Title: Sus scrofa OAF, Out at first protein homolog [A0A287B490]

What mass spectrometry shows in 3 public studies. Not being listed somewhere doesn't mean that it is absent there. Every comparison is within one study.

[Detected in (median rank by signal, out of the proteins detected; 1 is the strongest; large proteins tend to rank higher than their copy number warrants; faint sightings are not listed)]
- cerebrospinal fluid [#250 of 740 (1 study)]
- blood plasma [#310 of 1000 (1 study)]
- granulosa cells [#1800 of 3100 (1 study)]